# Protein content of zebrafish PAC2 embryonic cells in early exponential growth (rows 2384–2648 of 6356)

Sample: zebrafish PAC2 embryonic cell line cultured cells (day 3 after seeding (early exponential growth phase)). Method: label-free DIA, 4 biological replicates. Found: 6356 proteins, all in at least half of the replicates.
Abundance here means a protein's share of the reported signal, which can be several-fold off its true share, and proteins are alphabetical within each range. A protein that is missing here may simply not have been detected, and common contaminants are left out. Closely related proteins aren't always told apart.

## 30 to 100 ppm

| gene name | name |
| --- | --- |
| A0A8M2BC84 |  |
| A0A8M3BE54 |  |
| A0A8M6YU02 |  |
| A0A8M6YVI4 |  |
| A0A8M6YW11 |  |
| A0A8M6YX38 |  |
| A0A8M6Z0P5 |  |
| A0A8M6Z399 |  |
| A0A8M9PD17 |  |
| A0A8M9PIJ0 |  |
| A0A8M9PTS4 |  |
| A0A8M9PUD8 |  |
| A0A8M9PYU3 |  |
| aars2 | Alanine--tRNA ligase |
| abi1a | Abl interactor 1a isoform X6 |
| abi1b | Zgc:153534 |
| acox3 | Acyl-coenzyme A oxidase |
| acsf3 | Acyl-CoA synthetase family member 3 |
| afg3l2 | AFG3-like AAA ATPase 2 |
| ago2 | Protein argonaute-2 |
| ago3a | Protein argonaute-3 |
| akap10 | A-kinase anchor protein 10, mitochondrial isoform X2 |
| akt1s1 | AKT1 substrate 1 (proline-rich) |
| ampd2a | AMP deaminase |
| ankle2 | Ankyrin repeat and LEM domain-containing protein 2 |
| ap1g2 | AP-1 complex subunit gamma |
| ap3s1 | AP-3 complex subunit sigma-1 |
| apool | MICOS complex subunit |
| appl1 | DCC-interacting protein 13-alpha |
| arhgef7b | Rho guanine nucleotide exchange factor 7b isoform X3 |
| arid2 | AT rich interactive domain 2 (ARID, RFX-like) |
| asah1b | Acid ceramidase |
| asf1ba | Histone chaperone asf1b-A |
| aspg | asparaginase |
| atp1b2a | Sodium/potassium-transporting ATPase subunit beta |
| aup1 | Lipid droplet-regulating VLDL assembly factor AUP1 |
| bcl10 | B-cell lymphoma/leukemia 10 |
| cadm2a | Cell adhesion molecule 2a isoform X5 |
| cbx5 | Cbx5 protein |
| ccdc124 | Coiled-coil domain-containing protein 124 |
| cercam | Cerebral endothelial cell adhesion molecule |
| chchd2 | Chchd2l protein |
| chchd6a | MICOS complex subunit mic25a |
| chd9 | Chromodomain helicase DNA-binding protein 9 |
| chmp2a | Charged multivesicular body protein 2a |
| ciao2b | Cytosolic iron-sulfur assembly component 2B |
| cluha | Clustered mitochondria protein homolog |
| cmasa | N-acylneuraminate cytidylyltransferase A |
| cntfr | Ciliary neurotrophic factor receptor |
| cops4 | COP9 signalosome complex subunit 4 |
| cpt1aa | carnitine O-palmitoyltransferase |
| crb2a | Crb2 |
| creb1a | Creb1 protein |
| crtap | Cartilage associated protein |
| ctsk | Cathepsin K |
| cul4b | Cullin-4B |
| dcaf13 | DDB1- and CUL4-associated factor 13 |
| ddx10 | ATP-dependent RNA helicase |
| ddx31 | ATP-dependent RNA helicase |
| ddx47 | Probable ATP-dependent RNA helicase DDX47 |
| diablob | Direct IAP-binding protein with low pI |
| dip2a | Disco-interacting protein 2 homolog A isoform X1 |
| dis3 | Exosome complex exonuclease RRP44 |
| dnajb11 | DnaJ homolog subfamily B member 11 |
| dnajc11a | DnaJ homolog subfamily C member 11 |
| dtd1 | D-aminoacyl-tRNA deacylase 1 |
| dynlt3 | Dynein light chain Tctex-type 1 |
| eef1e1 | Eukaryotic translation elongation factor 1 epsilon-1 |
| efnb2a | Ephrin-B2a |
| eif1axa | Eukaryotic translation initiation factor 4C |
| eif1axb | Eukaryotic translation initiation factor 4C |
| elmo3 | Engulfment and cell motility 3 |
| elp3 | Elongator complex protein 3 |
| emc2 | ER membrane protein complex subunit 2 |
| ergic3 | Endoplasmic reticulum-Golgi intermediate compartment protein 3 |
| erlin2 | Erlin-2 |
| exosc3 | Exosome complex component RRP40 |
| fam3c | Protein FAM3C |
| fam49al | Family with sequence similarity 49 member A,-like |
| fam50a | Protein FAM50A |
| fars2 | Phenylalanine--tRNA ligase, mitochondrial |
| fb82d02 | Uncharacterized protein LOC548348 isoform 1 |
| fen1 | Flap endonuclease 1 |
| fgfr3 | Fibroblast growth factor receptor |
| flad1 | FAD synthase |
| fstb | Follistatin b isoform 2 precursor |
| gabpb2b | GA-binding protein subunit beta-2 isoform X1 |
| gcdha | Glutaryl-CoA dehydrogenase, mitochondrial |
| gkap1 | G kinase-anchoring protein 1 |
| gnl3 | Guanine nucleotide-binding protein-like 3 |
| gps1 | COP9 signalosome complex subunit 1 |
| grk3 | G protein-coupled receptor kinase |
| grsf1 | G-rich RNA sequence-binding factor 1 |
| hagh | Hydroxyacylglutathione hydrolase, mitochondrial |
| hdac3 | Histone deacetylase 3 |
| hebp2 | Heme-binding protein 2 |
| hgh1 | Protein HGH1 homolog |
| hibadha | 3-hydroxyisobutyrate dehydrogenase |
| hmbsa | Porphobilinogen deaminase |
| hmgcl | hydroxymethylglutaryl-CoA lyase |
| ifrd2 | Interferon-related developmental regulator 2 |
| igf2bp2b | Insulin-like growth factor 2 mRNA-binding protein 2b |
| igfbp6b | Insulin-like growth factor-binding protein 6 |
| kif5ab | Kinesin heavy chain isoform X2 |
| klc1a | Kinesin light chain |
| klhdc4 | Kelch domain-containing 4 |
| lamp1b | Lysosomal-associated membrane protein 1b |
| lnpep | Leucyl-cystinyl aminopeptidase |
| LOC100333325 | Tripartite motif-containing protein 16-like |
| LOC103908683 | Uncharacterized protein |
| LOC557729 | HIT domain-containing protein |
| lrrc8aa | Leucine rich repeat containing 8 VRAC subunit Aa |
| lsm14aa | LSM14A mRNA processing body assembly factor a isoform X2 |
| magt1 | Dolichyl-diphosphooligosaccharide--protein glycosyltransferase subunit MAGT1 |
| man2c1 | Alpha-mannosidase 2C1 |
| map3k7 | Mitogen-activated protein kinase kinase kinase 7 |
| mbnl2 | Muscleblind-like protein 2 isoform D |
| mib1 | E3 ubiquitin-protein ligase mib1 |
| micu1 | Calcium uptake protein 1, mitochondrial |
| mki67 | Marker of proliferation Ki-67 |
| mpc2b | Mitochondrial pyruvate carrier |
| mprip | Myosin phosphatase Rho-interacting protein isoform X2 |
| mri1 | Methylthioribose-1-phosphate isomerase |
| mrpl41 | Large ribosomal subunit protein mL41 |
| mrpl47 | Large ribosomal subunit protein uL29m |
| mrps25 | Small ribosomal subunit protein mS25 |
| mrps26 | Small ribosomal subunit protein mS26 |
| mrps33 | Small ribosomal subunit protein mS33 |
| mrps7 | Small ribosomal subunit protein uS7m |
| mtfp1 | Mitochondrial fission process protein 1 |
| mthfd2 | Bifunctional methylenetetrahydrofolate dehydrogenase/cyclohydrolase, mitochondrial |
| mtif2 | Translation initiation factor IF-2, mitochondrial |
| mtmr6 | Myotubularin-related protein 6 |
| mvb12a | Multivesicular body subunit 12A |
| myadma | Myeloid-associated differentiation marker homolog |
| ncapg | Condensin complex subunit 3 |
| ndufa12 | NADH dehydrogenase [ubiquinone] 1 alpha subcomplex subunit 12 |
| ndufaf3 | NADH dehydrogenase [ubiquinone] 1 alpha subcomplex assembly factor 3 |
| ndufs7 | NADH dehydrogenase [ubiquinone] iron-sulfur protein 7, mitochondrial |
| ndufs8a | NADH dehydrogenase [ubiquinone] iron-sulfur protein 8, mitochondrial |
| nfyc | Nuclear transcription factor Y subunit gamma |
| nif3l1 | NIF3-like protein 1 |
| nip7 | 60S ribosome subunit biogenesis protein NIP7 homolog |
| nmd3 | 60S ribosomal export protein NMD3 |
| nmt2 | Glycylpeptide N-tetradecanoyltransferase 2 |
| nop14 | Nop14-like |
| nop9 | NOP9 nucleolar protein |
| nrbp1 | Nuclear receptor-binding protein |
| nrp2b | Neuropilin |
| nudt5 | ADP-sugar pyrophosphatase |
| nup43 | Nucleoporin 43 |
| ociad1 | OCIA domain-containing protein 1 |
| ogdhb | 2-oxoglutarate dehydrogenase complex component E1 |
| oxsr1b | Serine/threonine-protein kinase OSR1 |
| park7 | Parkinson disease protein 7 homolog |
| parp4 | Poly [ADP-ribose] polymerase |
| pdcd10a | Programmed cell death protein 10-A |
| pde6d | Retinal rod rhodopsin-sensitive cGMP 3',5'-cyclic phosphodiesterase subunit delta |
| pgam5 | Serine/threonine-protein phosphatase PGAM5, mitochondrial |
| phf5a | MCG1346-like protein |
| pin1 | Peptidyl-prolyl cis-trans isomerase |
| pla2g4a | Cytosolic phospholipase A2 |
| pla2g7 | Platelet-activating factor acetylhydrolase |
| plod1a | Procollagen-lysine,2-oxoglutarate 5-dioxygenase 1 |
| pnkp | Bifunctional polynucleotide phosphatase/kinase |
| pole2 | DNA polymerase epsilon subunit |
| polr2f | DNA-directed RNA polymerases I, II, and III subunit RPABC2 |
| ppa2 | inorganic diphosphatase |
| ppfia1 | Liprin-alpha-1 |
| ppil1 | Peptidyl-prolyl cis-trans isomerase |
| ppme1 | Protein phosphatase methylesterase 1 |
| ppp1r12a | Protein phosphatase 1 regulatory subunit 12A |
| ppp2r2d | Serine/threonine-protein phosphatase 2A 55 kDa regulatory subunit B delta isoform |
| ppp2r5ea | Serine/threonine protein phosphatase 2A regulatory subunit |
| ppp3r1b | Calcineurin subunit B type 1b isoform X1 |
| ppt1 | Palmitoyl-protein thioesterase 1 |
| ppwd1 | peptidylprolyl isomerase |
| prkd2 | Serine/threonine-protein kinase |
| prkg1a | cGMP-dependent protein kinase |
| prkg1b | cGMP-dependent protein kinase |
| prrc2b | Protein PRRC2B isoform X8 |
| prss59 | Serine protease 16 |
| psmf1 | Proteasome inhibitor PI31 subunit |
| ptgr1.1 | Prostaglandin reductase 1 |
| ptpn2b | Tyrosine-protein phosphatase non-receptor type |
| pus7 | Pseudouridylate synthase 7 homolog |
| pycr1a | Pyrroline-5-carboxylate reductase |
| pycr3 | Pyrroline-5-carboxylate reductase 3 |
| rab39ba | RAB39B, member RAS oncogene family a |
| rab3gap1 | Rab3 GTPase-activating protein catalytic subunit |
| rai14 | Ankycorbin isoform X1 |
| raly | RALY heterogeneous nuclear ribonucleoprotein |
| rap2b | small monomeric GTPase |
| rap2c | small monomeric GTPase |
| rdh12l | NADP-retinol dehydrogenase |
| rhot1a | Mitochondrial Rho GTPase 1-A |
| rps6kb1b | Ribosomal protein S6 kinase |
| rpz | Protein rapunzel |
| rrp9 | U3 small nucleolar RNA-interacting protein 2 |
| rtca | RNA 3'-terminal phosphate cyclase |
| rwdd1 | RWD domain-containing protein 1 |
| sart1 | Spliceosome-associated factor 1, recruiter of U4/U6.U5 tri-snRNP |
| sbds | Ribosome maturation protein SBDS |
| scp2a | Sterol carrier protein 2 |
| sdk1a | Protein sidekick-1 isoform X2 |
| sec24b | SEC24 homolog B, COPII coat complex component |
| selenoi | Ethanolaminephosphotransferase 1 |
| sephs3 | Selenide, water dikinase 3 |
| sfxn1 | Sidoreflexin |
| sfxn4 | Sideroflexin-4 |
| sgta | Small glutamine-rich tetratricopeptide repeat-containing protein alpha |
| sh3bgrl3 | SH3 domain-binding glutamic acid-rich-like protein 3 |
| si:ch211-105d11.2 | Uncharacterized protein C18orf19 homolog A |
| si:ch211-203d1.3 | Protein phosphatase Slingshot homolog 1 |
| si:dkey-119m7.4 | Si:dkey-119m7.4 |
| si:dkey-4e7.3 | Uncharacterized protein isoform X1 |
| si:dkeyp-121d4.3 | Uncharacterized protein si:dkeyp-121d4.3 isoform X2 |
| slirp | SRA stem-loop-interacting RNA-binding protein |
| smx5 | U6 snRNA-associated Sm-like protein LSm2 |
| snw1 | SNW domain-containing protein 1 |
| snx4 | Snx4 protein |
| sod2 | Superoxide dismutase |
| sort1a | Sortilin |
| spag7 | Sperm-associated antigen 7 homolog |
| sptlc1 | Serine palmitoyltransferase 1 |
| srgap1a | SLIT-ROBO Rho GTPase-activating protein 1 |
| srp9 | Signal recognition particle 9 kDa protein |
| srsf6a | Serine and arginine rich splicing factor 6a isoform X1 |
| ssbp1 | Single-stranded DNA-binding protein, mitochondrial |
| ssuh2.2 | Ssu-2 homolog, tandem duplicate 2 |
| svild | Supervillin d |
| thoc6 | THO complex subunit 6 homolog |
| thumpd3 | THUMP domain-containing protein 3 |
| thyn1 | Thymocyte nuclear protein 1 |
| timm23 | Mitochondrial import inner membrane translocase subunit Tim23 |
| tma16 | Translation machinery-associated protein 16 |
| tmem11 | Transmembrane protein 11, mitochondrial |
| tmem35a | Novel acetylcholine receptor chaperone |
| tmpob | Thymopoietin b |
| tmsb2 | Thymosin beta |
| tnfaip6 | Tumor necrosis factor-inducible gene 6 protein |
| tnfrsfa | Tumor necrosis factor receptor superfamily, member a precursor |
| trim101 | RING-type E3 ubiquitin transferase |
| trmt1 | tRNA (guanine(26)-N(2))-dimethyltransferase |
| trmt2a | tRNA (uracil(54)-C(5))-methyltransferase |
| twf1a | Twinfilin-1 |
| txndc12 | Thioredoxin domain-containing protein 12 |
| uba3 | NEDD8-activating enzyme E1 catalytic subunit |
| ube2e2 | E2 ubiquitin-conjugating enzyme |
| ube2kb | Ubiquitin-conjugating enzyme E2 K |
| usp39 | Ubiquitin carboxyl-terminal hydrolase 39 |
| vipas39 | Spermatogenesis-defective protein 39 homolog |
| virma | Protein virilizer homolog isoform X2 |
| vps28 | Vacuolar protein sorting-associated protein 28 homolog |
| wdr46 | WD repeat-containing protein 46 |
| wls | Protein wntless homolog |
| xrcc4 | DNA repair protein XRCC4 |
| xrcc5 | X-ray repair cross-complementing protein 5 |
| zgc:101540 | long-chain-fatty-acid--CoA ligase |
| zgc:110782 | Uncharacterized protein LOC541358 |
| zgc:66022 | Mitochondrial fission factor homolog B |
| znf207a | BUB3-interacting and GLEBS motif-containing protein ZNF207a isoform X1 |
| znf318 | Zinc finger protein 318 |
| znf346 | Zinc finger protein 346 |
| znf622 | Cytoplasmic 60S subunit biogenesis factor ZNF622 |